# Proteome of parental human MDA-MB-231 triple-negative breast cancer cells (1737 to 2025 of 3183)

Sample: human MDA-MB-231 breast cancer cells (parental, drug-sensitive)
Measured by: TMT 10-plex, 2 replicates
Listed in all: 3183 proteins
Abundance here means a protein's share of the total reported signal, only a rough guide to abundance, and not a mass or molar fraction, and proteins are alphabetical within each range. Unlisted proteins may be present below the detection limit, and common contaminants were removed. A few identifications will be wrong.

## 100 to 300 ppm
ABHD6; ADRM1; AK3; APPL1; CD2AP; CEBPB; CIP2A; COL12A1; DNAJB14; ECPAS; EIF2D; FBXO7; FH; FNDC3A; GNB1L; GSPT1; HCCS; HTT; LNPEP; MAP4K4; MATR3; MORC3; MYO18A; NAV3; NDUFAF2; NOC3L; NPC1; PODXL.
POP1; PPP1R12C; SENP3; SHCBP1; SNRPB; SNRPD1; SPTLC2; STIM1; STK17B; TDP1; TFIP11; TMEM33; TRAPPC1; TUBGCP2; TUFM; USP16; VPS50; WASF2; WIPI2; ZFYVE21; ZNF592.

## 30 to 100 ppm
AARSD1; AATF; ACAT2; ACTR5; ADGRF5; AGPAT1; AKAP17A; ALYREF; ANP32A; AP1M1; AP3S1; APOE; AQP1; ARHGAP12; ARHGAP35; ARID2; ARIH1; ATAD5; ATL1; AURKA; B4GAT1; BAG5; BCL10; BICD2; BRD7; C9orf78.
CASC3; CBX3; CC2D1A; CD274; CD55; CDK1; CDK5RAP1; CDK7; CDKAL1; CHMP2A; CIAO2A; CIT; CLASP1; CLIC4; CMC2; COX7C; CRYBG3; CRYZL1; CSTF2T; CTBP2; CUL5; CUSTOS; DBNL; DDAH1; DDOST; DDX17.
DHCR7; DHX16; DNAJB1; DNAJB6; DNPEP; DYNLL1; ECH1; EDC4; EEF1G; EHBP1L1; EIF3M; ELAC2; EML4; ENOSF1; ENPP1; EPHX1; ERAP1; EXOC4; EXOSC10; FEN1; FERMT2; FKBP2; FN1; FOSL2; FRMD6; FTH1.
FTSJ3; GALM; GATC; GCFC2; GNL2; GOPC; GPHN; H1-10; HACL1; HADHB; HDAC1; HEBP1; HERC2; HEXB; HK2; HMOX2; HSD17B11; HSF1; ICE1; ITGA2; ITGB3; ITGB5; KIDINS220; KIFAP3; KLC4; KMT2A.
KNOP1; KPNA2; LANCL2; LPP; LRCH3; LUC7L; MAD1L1; MANF; MAPKAPK3; MGA; MICAL2; MINPP1; MLH1; MMP14; MRPL43; MRPS11; MRPS15; MRPS18B; MSANTD2; MXRA8; MYL9; NAA16; NAT1; NCAPH2; NCOR1; NDUFS6.
NECAP2; NECTIN2; NOL6; NPC2; NRAS; NUBPL; NXN; OBI1; OGFRL1; OPHN1; OSBPL10; OTUB1; P4HA2; PAF1; PAFAH1B1; PAIP1; PANK2; PARD3; PDCD10; PDIA3; PFKL; PFKM; PHF5A; PHLDB1; PIK3C2A; PIP4K2A.
PLAT; PLEKHA5; PMM2; POLE3; POLR2M; PPIC; PPIL1; PPME1; PPP1R13L; PRAG1; PRDX6; PSMC5; PSMD10; PSMD11; R3HDM1; RAB13; RAB2A; RAP2B; RBM26; RBM34; RBM39; RFC2; RHOG; RLIG1; RNPS1; ROR1.
RPAP3; RRAS; RRP15; S100A3; SCFD1; SCYL2; SDC1; SERPINB8; SGO2; SH3PXD2A; SLC4A7; SLTM; SMG1; SORT1; SPECC1; SPRY2; SRP19; SSR3; STAMBPL1; STEAP3; STK10; SUGP1; SUPT6H; SYTL4; TAF7; TANC1.
TBXAS1; TCEA2; TK1; TMEM106B; TMOD3; TMX3; TNS3; TOMM40; TPMT; TRIM33; TRIM38; TRIP12; TRRAP; TSNAX; TXNIP; UBE2N; UBE2O; UCHL3; UGGT1; UPF1; USP8; VDAC2; VEZT; VPS37B; WASHC4; WIZ.
WRNIP1; YLPM1; ZBTB18; ZGPAT; ZNF217; ZNF598.